Escherichia coli Protein HtrL (htrL)

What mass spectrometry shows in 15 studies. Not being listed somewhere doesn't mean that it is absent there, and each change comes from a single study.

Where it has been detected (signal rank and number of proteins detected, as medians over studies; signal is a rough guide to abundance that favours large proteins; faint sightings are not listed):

cultured cells  no. 1400 of 2500 (6 studies, 900 to 1700)
cultured cells (Escherichia coli with Escherichia virus T7)  no. 1400 of 2700 (1 study)
biofilm  no. 1700 of 2500 (1 study)

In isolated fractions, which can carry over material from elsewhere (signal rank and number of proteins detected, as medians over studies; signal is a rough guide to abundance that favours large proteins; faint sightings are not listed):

cultured cells, membrane vesicles, gradient fraction 4  no. 310 of 2000 (1 study)
cultured cells, membrane vesicles, gradient fraction 5  no. 340 of 2000 (1 study)
cultured cells, membrane vesicles, gradient fraction 6  no. 370 of 2000 (1 study)
cultured cells, membrane vesicles, gradient fraction 3  no. 360 of 1600 (1 study)
cultured cells, membrane vesicles, gradient fraction 7  no. 440 of 2000 (1 study)
cultured cells, membranes  no. 460 of 2000 (1 study)
cultured cells, membrane vesicles, gradient fraction 11  no. 540 of 1900 (1 study)
cultured cells, membrane vesicles, gradient fraction 8  no. 560 of 2000 (1 study)

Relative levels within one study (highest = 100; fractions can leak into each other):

fractions of cultured cells: membrane vesicles, gradient fraction 4 100, membrane vesicles, gradient fraction 5 86, membrane vesicles, gradient fraction 3 77, membrane vesicles, gradient fraction 6 71, down to membrane vesicles 37

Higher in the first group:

Escherichia coli K-12 cells; norvaline added vs no addition, editing-deficient IleRS with clpB deletion: 1.7x (n=4)
Escherichia coli K-12 DH5α cells grown in M9LB medium; exponential phase vs lag phase: 1.5x (n=3)
Escherichia coli K-12 MG1655 cultures; 5x rnpA49 amplification vs rnpA49 parent, both at 30 C: 1.6x (n=2)
Escherichia coli K-12 MG1655 cultures; 5x rnpA49 amplification vs rnpA49 parent, both at 40 C: 1.6x (n=2)
Escherichia coli cells grown in M9 minimal medium; glucose plus casamino acids vs glucose only, strain LY177: quantified only in LY177 CAA (n=3)
soluble fraction of E. coli delta metC cells grown in minimal medium to stationary phase; Resc4 expression vs natural metC expression: 2.2x (n=3)

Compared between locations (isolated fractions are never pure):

Escherichia coli K-12 MG1655 cells grown in LB to early stationary phase; Tris/SDS-soluble fraction vs Tris-soluble fraction: quantified only in SDS-soluble (n=3)